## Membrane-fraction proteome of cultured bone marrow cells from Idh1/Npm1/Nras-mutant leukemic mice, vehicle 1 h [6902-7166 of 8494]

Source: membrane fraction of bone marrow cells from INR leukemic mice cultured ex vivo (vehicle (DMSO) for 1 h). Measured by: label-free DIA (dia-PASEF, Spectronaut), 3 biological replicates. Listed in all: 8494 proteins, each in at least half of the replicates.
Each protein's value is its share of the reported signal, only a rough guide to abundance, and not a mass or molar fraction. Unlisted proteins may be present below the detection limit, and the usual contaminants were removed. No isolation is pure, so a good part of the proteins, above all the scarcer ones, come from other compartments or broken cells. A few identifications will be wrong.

6902. Mettl8 [4.8 ppm, annotated in: mitochondrion and cytoplasm]
6903. Mcam [4.8 ppm, annotated in: membrane]
6904. Ssh3 [4.8 ppm, annotated in: cytoplasm and cytoskeleton]
6905. Znf451 [4.8 ppm, annotated in: nucleus and pml body]
6906. Ypel5 [4.8 ppm, annotated in: nucleus and cytoplasm]
6907. Fuom [4.8 ppm]
6908. Smad3 [4.8 ppm, annotated in: cytoplasm and nucleus]
6909. Fam118a [4.8 ppm, annotated in: membrane]
6910. Topors [4.8 ppm, annotated in: nucleus and pml body]
6911. Ckmt1 [4.8 ppm, annotated in: mitochondrion]
6912. Tgm2 [4.8 ppm, annotated in: cytoplasm and cytosol]
6913. Slc39a14 [4.8 ppm, annotated in: cell membrane and apical cell membrane]
6914. Zcchc9 [4.8 ppm, annotated in: nucleus and nucleolus]
6915. Tep1 [4.8 ppm, annotated in: nucleus and chromosome]
6916. Cdc45 [4.8 ppm, annotated in: nucleus]
6917. Fosb [4.8 ppm, annotated in: nucleus]
6918. Phykpl [4.8 ppm, annotated in: mitochondrion]
6919. Cdc20 [4.7 ppm, annotated in: cytoplasm and cytoskeleton]
6920. Dpp8 [4.7 ppm, annotated in: cytoplasm]
6921. Usp1 [4.7 ppm, annotated in: nucleus]
6922. Appbp2 [4.7 ppm, annotated in: nucleus and cytoplasm]
6923. Haspin [4.7 ppm, annotated in: nucleus and chromosome]
6924. Fabp3 [4.7 ppm, annotated in: cytoplasm]
6925. UPF0488 protein C8orf33 homolog (Q3U6N9) [4.7 ppm]
6926. Ankmy2 [4.7 ppm, annotated in: cell projection and cilium]
6927. Macir [4.7 ppm, annotated in: cytoplasm and cell projection]
6928. Orc2 [4.7 ppm, annotated in: nucleus]
6929. Mysm1 [4.7 ppm, annotated in: nucleus and cytoplasm]
6930. Ltv1 [4.7 ppm]
6931. Fbxo4 [4.7 ppm, annotated in: cytoplasm]
6932. Vhl [4.7 ppm, annotated in: cytoplasm and cell membrane]
6933. Haus8 [4.7 ppm, annotated in: cytoplasm and cytoskeleton]
6934. Brap [4.7 ppm, annotated in: cytoplasm]
6935. Smug1 [4.7 ppm, annotated in: nucleus]
6936. Atg16l2 [4.7 ppm, annotated in: cytoplasm and cytosol]
6937. Nqo1 [4.7 ppm, annotated in: cytoplasm and cytosol]
6938. Chd9 [4.7 ppm, annotated in: cytoplasm and nucleus]
6939. Ddb2 [4.7 ppm, annotated in: nucleus and chromosome]
6940. Spc25 [4.7 ppm, annotated in: nucleus and chromosome]
6941. Ggnbp2 [4.7 ppm, annotated in: cytoplasmic vesicle]
6942. Tfdp1 [4.7 ppm, annotated in: nucleus and cytoplasm]
6943. Prmt9 [4.7 ppm, annotated in: cytoplasm]
6944. Pllp [4.7 ppm, annotated in: membrane and cell membrane]
6945. Med9 [4.7 ppm, annotated in: nucleus]
6946. Mogat2 [4.7 ppm, annotated in: endoplasmic reticulum and cytoplasm]
6947. Mtfmt [4.7 ppm, annotated in: mitochondrion]
6948. Spred2 [4.7 ppm, annotated in: cell membrane and cytoplasmic vesicle]
6949. Hemk2 [4.7 ppm, annotated in: nucleus]
6950. Sh3pxd2b [4.7 ppm, annotated in: cytoplasm and cell projection]
6951. Ttc33 [4.7 ppm]
6952. Rb1cc1 [4.7 ppm, annotated in: nucleus and cytoplasm]
6953. Pld2 [4.7 ppm, annotated in: cell membrane]
6954. Siglec10 [4.7 ppm, annotated in: cell membrane]
6955. Ncoa1 [4.6 ppm, annotated in: nucleus]
6956. Dab2ip [4.6 ppm, annotated in: cytoplasm and cell membrane]
6957. Ttc39c [4.6 ppm]
6958. Adgre4 [4.6 ppm, annotated in: cell membrane]
6959. Tm7sf2 [4.6 ppm, annotated in: endoplasmic reticulum and microsome membrane]
6960. Ptbp2 [4.6 ppm, annotated in: nucleus]
6961. Mcm9 [4.6 ppm, annotated in: nucleus and chromosome]
6962. Tgif1 [4.6 ppm, annotated in: nucleus]
6963. Trerf1 [4.6 ppm, annotated in: nucleus]
6964. Gphn [4.6 ppm, annotated in: postsynaptic cell membrane and cell membrane]
6965. Tars3 [4.6 ppm, annotated in: cytoplasm and nucleus]
6966. Vcam1 [4.6 ppm, annotated in: cell membrane and secreted]
6967. Fitm1 [4.6 ppm, annotated in: endoplasmic reticulum]
6968. Ankrd54 [4.6 ppm, annotated in: nucleus and cytoplasm]
6969. Rad17 [4.6 ppm, annotated in: nucleus and chromosome]
6970. Hs6st1 [4.6 ppm, annotated in: membrane]
6971. Zng1 [4.6 ppm, annotated in: nucleus]
6972. Cldn11 [4.6 ppm, annotated in: cell junction and tight junction]
6973. Znf414 [4.6 ppm, annotated in: nucleus]
6974. Nemp2 [4.6 ppm, annotated in: nucleus]
6975. Hmg20b [4.6 ppm, annotated in: nucleus and chromosome]
6976. Otud5 [4.6 ppm, annotated in: nucleus]
6977. Arhgap39 [4.6 ppm, annotated in: nucleus]
6978. Oip5 [4.6 ppm, annotated in: nucleus and chromosome]
6979. Zkscan1 [4.6 ppm, annotated in: nucleus]
6980. Dus2 [4.6 ppm, annotated in: cytoplasm and endoplasmic reticulum]
6981. Mthfsd [4.5 ppm]
6982. Gemin6 [4.5 ppm, annotated in: nucleus and nucleoplasm]
6983. Tcf3 [4.5 ppm, annotated in: nucleus]
6984. Dhx57 [4.5 ppm]
6985. Flnc [4.5 ppm, annotated in: cytoplasm and membrane]
6986. Pot1 [4.5 ppm, annotated in: nucleus and chromosome]
6987. Lamc1 [4.5 ppm, annotated in: secreted and extracellular space]
6988. Ube2l6 [4.5 ppm]
6989. Strada [4.5 ppm, annotated in: nucleus and cytoplasm]
6990. Tnrc6c [4.5 ppm]
6991. Dmxl2 [4.5 ppm, annotated in: cytoplasmic vesicle and secretory vesicle]
6992. Gorab [4.5 ppm, annotated in: cytoplasm and Golgi]
6993. Smim29 [4.5 ppm, annotated in: membrane]
6994. Serpina1a/Serpina1c [4.5 ppm, annotated in: secreted]
6995. Zbp1 [4.5 ppm, annotated in: cytoplasm and nucleus]
6996. Tubgcp6 [4.5 ppm, annotated in: cytoplasm and cytoskeleton]
6997. Klhl20 [4.5 ppm, annotated in: cytoplasm and perinuclear region]
6998. Wdr59 [4.5 ppm, annotated in: lysosome]
6999. Dtnbp1 [4.5 ppm, annotated in: cytoplasm and cytoplasmic vesicle membrane]
7000. Vav2 [4.5 ppm]
7001. Adat2 [4.5 ppm]
7002. Tcf4 [4.5 ppm, annotated in: nucleus]
7003. Kcmf1 [4.5 ppm, annotated in: cytoplasm and late endosome]
7004. Zcchc4 [4.5 ppm, annotated in: cytoplasm and nucleus]
7005. Cox11 [4.5 ppm, annotated in: mitochondrion]
7006. Mpp7 [4.5 ppm, annotated in: membrane and lateral cell membrane]
7007. Abhd17c [4.5 ppm, annotated in: recycling endosome membrane and cell projection]
7008. Farp2 [4.5 ppm]
7009. Resf1 [4.5 ppm, annotated in: nucleus]
7010. Ndfip1 [4.5 ppm, annotated in: endosome membrane and Golgi]
7011. Nanp [4.5 ppm]
7012. Cnr2 [4.4 ppm, annotated in: cell membrane and cell projection]
7013. Slc25a29 [4.4 ppm, annotated in: mitochondrion]
7014. Pms2 [4.4 ppm, annotated in: nucleus]
7015. Zfand1 [4.4 ppm, annotated in: cytoplasm and stress granule]
7016. Eps8 [4.4 ppm, annotated in: cytoplasm and cell cortex]
7017. Plekhm2 [4.4 ppm, annotated in: cytoplasm and lysosome]
7018. Cmc4 [4.4 ppm, annotated in: mitochondrion]
7019. Sirt6 [4.4 ppm, annotated in: nucleus and chromosome]
7020. Pagr1a [4.4 ppm, annotated in: nucleus]
7021. Lamb1 [4.4 ppm, annotated in: secreted and extracellular space]
7022. Ing5 [4.4 ppm, annotated in: nucleus and chromosome]
7023. Camk1 [4.4 ppm, annotated in: cytoplasm and nucleus]
7024. Dnajb2 [4.4 ppm, annotated in: cytoplasm and nucleus]
7025. Bloc1s6 [4.4 ppm, annotated in: cytoplasm and membrane]
7026. Gpr68 [4.4 ppm, annotated in: cell membrane]
7027. Rad1 [4.4 ppm, annotated in: nucleus]
7028. Apoc1 [4.4 ppm, annotated in: secreted]
7029. Sirt4 [4.4 ppm, annotated in: mitochondrion]
7030. Crybg3 [4.4 ppm]
7031. Clasrp [4.4 ppm, annotated in: nucleus and nucleoplasm]
7032. Ankrd16 [4.4 ppm, annotated in: cytoplasm and nucleus]
7033. Depdc5 [4.4 ppm, annotated in: lysosome and cytoplasm]
7034. Smurf2 [4.4 ppm, annotated in: nucleus and cytoplasm]
7035. Immp2l [4.4 ppm, annotated in: mitochondrion]
7036. Ap5m1 [4.4 ppm, annotated in: cytoplasm and cytosol]
7037. Tti2 [4.4 ppm]
7038. Itga7 [4.4 ppm, annotated in: membrane]
7039. Fam78a [4.3 ppm]
7040. Clk1 [4.3 ppm, annotated in: nucleus]
7041. Dnmt3b [4.3 ppm, annotated in: nucleus]
7042. Cdan1 [4.3 ppm, annotated in: cytoplasm and nucleus]
7043. Znf629 [4.3 ppm, annotated in: nucleus]
7044. Klhdc3 [4.3 ppm, annotated in: cytoplasm]
7045. Hmmr [4.3 ppm, annotated in: cell surface and cytoplasm]
7046. Tmem231 [4.3 ppm, annotated in: cell projection and cilium membrane]
7047. UPF0561 protein C2orf68 homolog (Q149G0) [4.3 ppm]
7048. Adipoq [4.3 ppm, annotated in: secreted]
7049. Rnf121 [4.3 ppm, annotated in: endoplasmic reticulum]
7050. Ighmbp2 [4.3 ppm, annotated in: nucleus and cytoplasm]
7051. Ppfibp1 [4.3 ppm, annotated in: cytoplasm and cell cortex]
7052. Arhgap12 [4.3 ppm]
7053. E4f1 [4.3 ppm, annotated in: nucleus and nucleoplasm]
7054. Nsmce2 [4.3 ppm, annotated in: nucleus and chromosome]
7055. Birc5 [4.3 ppm, annotated in: cytoplasm and nucleus]
7056. Med19 [4.3 ppm, annotated in: nucleus]
7057. Pex11g [4.3 ppm, annotated in: peroxisome]
7058. Rrp36 [4.3 ppm, annotated in: nucleus and nucleolus]
7059. Gnao1 [4.3 ppm, annotated in: cell membrane and membrane]
7060. Taf8 [4.3 ppm, annotated in: nucleus and cytoplasm]
7061. Uckl1 [4.3 ppm, annotated in: cytoplasm and nucleus]
7062. Dhrs7c [4.3 ppm, annotated in: sarcoplasmic reticulum membrane]
7063. Cdyl2 [4.3 ppm, annotated in: nucleus]
7064. Cry1 [4.3 ppm, annotated in: cytoplasm and nucleus]
7065. Atxn1l [4.3 ppm, annotated in: nucleus and cell projection]
7066. Nsd1 [4.3 ppm, annotated in: nucleus and chromosome]
7067. Taf2 [4.3 ppm, annotated in: nucleus]
7068. Zfyve26 [4.2 ppm, annotated in: cytoplasm and cytoskeleton]
7069. Snap47 [4.2 ppm, annotated in: endomembrane system and cytoplasm]
7070. Nek1 [4.2 ppm, annotated in: nucleus and cytoplasm]
7071. Wrap53 [4.2 ppm, annotated in: nucleus and cajal body]
7072. Asb6 [4.2 ppm, annotated in: cytoplasm]
7073. Foxj3 [4.2 ppm, annotated in: nucleus]
7074. Cpeb3 [4.2 ppm, annotated in: cytoplasm and nucleus]
7075. F2rl3 [4.2 ppm, annotated in: cell membrane]
7076. Ralgds [4.2 ppm, annotated in: cytoplasm and nucleus]
7077. P2ry2 [4.2 ppm, annotated in: cell membrane]
7078. Rfxap [4.2 ppm, annotated in: nucleus]
7079. Cdca4 [4.2 ppm, annotated in: nucleus]
7080. Aar2 [4.2 ppm]
7081. Rnf19b [4.2 ppm, annotated in: cytoplasmic granule membrane and endoplasmic reticulum]
7082. Dcaf11 [4.2 ppm]
7083. Paxx [4.2 ppm, annotated in: nucleus and chromosome]
7084. Nfil3 [4.2 ppm, annotated in: nucleus]
7085. Gpcpd1 [4.2 ppm, annotated in: cytoplasm and cytosol]
7086. Cd200 [4.2 ppm, annotated in: cell membrane]
7087. Gatad1 [4.2 ppm, annotated in: nucleus]
7088. Fancm [4.2 ppm, annotated in: nucleus]
7089. Ttyh2 [4.2 ppm, annotated in: cell membrane]
7090. Tex261 [4.2 ppm, annotated in: membrane]
7091. Cd72 [4.2 ppm, annotated in: membrane]
7092. Timm8b [4.2 ppm, annotated in: mitochondrion]
7093. Katna1 [4.2 ppm, annotated in: cytoplasm and midbody]
7094. Ubl7 [4.2 ppm]
7095. Nr1h2 [4.2 ppm, annotated in: nucleus]
7096. Adipor1 [4.1 ppm, annotated in: cell membrane]
7097. Hspa12a [4.1 ppm, annotated in: cytoplasm and nucleus]
7098. Msl2 [4.1 ppm, annotated in: nucleus and chromosome]
7099. Jmy [4.1 ppm, annotated in: nucleus and cytoplasmic vesicle]
7100. Trpm4 [4.1 ppm, annotated in: cell membrane and endoplasmic reticulum]
7101. Tmem184c [4.1 ppm, annotated in: membrane]
7102. Rab20 [4.1 ppm, annotated in: cytoplasmic vesicle and phagosome]
7103. Slco3a1 [4.1 ppm, annotated in: basolateral cell membrane and apical cell membrane]
7104. Spsb2 [4.1 ppm, annotated in: cytoplasm and cytosol]
7105. Mms22l [4.1 ppm, annotated in: nucleus and chromosome]
7106. Ezh1 [4.1 ppm, annotated in: nucleus]
7107. Prdm1 [4.1 ppm, annotated in: nucleus and cytoplasm]
7108. Mtmr4 [4.1 ppm, annotated in: early endosome membrane and recycling endosome membrane]
7109. Llgl2 [4.1 ppm, annotated in: cytoplasm]
7110. Parp10 [4.1 ppm, annotated in: cytoplasm and nucleus]
7111. Zcchc10 [4.1 ppm]
7112. Pcgf1 [4.1 ppm, annotated in: nucleus]
7113. Tmem86a [4.1 ppm, annotated in: endoplasmic reticulum]
7114. Mis18a [4.1 ppm, annotated in: nucleus and chromosome]
7115. Rbm4 [4.1 ppm, annotated in: nucleus and nucleolus]
7116. Klf3 [4.1 ppm, annotated in: nucleus]
7117. Fbxo11 [4.1 ppm, annotated in: nucleus and chromosome]
7118. Polr3d [4.1 ppm, annotated in: nucleus]
7119. Cand2 [4.1 ppm, annotated in: nucleus]
7120. Ankrd49 [4.1 ppm, annotated in: nucleus]
7121. Bbx [4.1 ppm, annotated in: nucleus]
7122. Ces1d [4.1 ppm, annotated in: endoplasmic reticulum and cytoplasm]
7123. Tspyl1 [4.1 ppm, annotated in: nucleus and nucleolus]
7124. Fbxl15 [4.1 ppm, annotated in: cytoplasm]
7125. Znrf1 [4.1 ppm, annotated in: endosome and lysosome]
7126. Rnf150 [4.1 ppm, annotated in: membrane]
7127. Mthfd2l [4.1 ppm, annotated in: mitochondrion]
7128. Tnnt1 [4.1 ppm]
7129. Kifbp [4.1 ppm, annotated in: cytoplasm and cytoskeleton]
7130. Fam114a1 [4.1 ppm, annotated in: cytoplasm]
7131. Wdr90 [4.1 ppm, annotated in: cytoplasm and cytoskeleton]
7132. Klc2 [4.1 ppm, annotated in: cytoplasm and cytoskeleton]
7133. Nmt2 [4.1 ppm, annotated in: cytoplasm and membrane]
7134. Acbd6 [4.1 ppm, annotated in: cytoplasm and nucleus]
7135. Nprl3 [4.1 ppm, annotated in: lysosome]
7136. Dgcr6 [4 ppm]
7137. Slc2a9 [4 ppm, annotated in: basolateral cell membrane and apical cell membrane]
7138. Xpo6 [4 ppm, annotated in: nucleus and cytoplasm]
7139. Tmem184b [4 ppm, annotated in: membrane]
7140. Tmtc4 [4 ppm, annotated in: membrane and endoplasmic reticulum]
7141. Znf746 [4 ppm, annotated in: cytoplasm and nucleus]
7142. Hcar2 [4 ppm, annotated in: cell membrane]
7143. Tbc1d8 [4 ppm]
7144. Usp16 [4 ppm, annotated in: nucleus and cytoplasm]
7145. Wdr73 [4 ppm, annotated in: cytoplasm and cytoskeleton]
7146. Mknk1 [4 ppm]
7147. Atg2b [4 ppm, annotated in: preautophagosomal structure membrane and lipid droplet]
7148. Atp8b2 [4 ppm, annotated in: cell membrane and endoplasmic reticulum]
7149. Cox18 [4 ppm, annotated in: mitochondrion]
7150. Aagab [4 ppm, annotated in: cytoplasm and cytosol]
7151. Gtse1 [4 ppm, annotated in: cytoplasm and cytoskeleton]
7152. Polr3e [4 ppm, annotated in: nucleus]
7153. Mttp [4 ppm, annotated in: endoplasmic reticulum and Golgi]
7154. Znhit2 [4 ppm]
7155. Cox4i2 [4 ppm, annotated in: mitochondrion]
7156. Cacfd1 [4 ppm, annotated in: cell membrane and vesicle]
7157. Poc1a [4 ppm, annotated in: cytoplasm and cytoskeleton]
7158. Hsf1 [4 ppm, annotated in: nucleus and cytoplasm]
7159. Neil3 [4 ppm, annotated in: nucleus and chromosome]
7160. Ecd [4 ppm, annotated in: cytoplasm and nucleus]
7161. Uvssa [4 ppm, annotated in: chromosome]
7162. Jsrp1 [4 ppm, annotated in: sarcoplasmic reticulum membrane and endoplasmic reticulum]
7163. Tsen2 [4 ppm, annotated in: nucleus and nucleolus]
7164. Usp32 [4 ppm, annotated in: Golgi]
7165. Dpep1 [4 ppm, annotated in: apical cell membrane and cell projection]
7166. Cntnap1 [4 ppm, annotated in: membrane and cell junction]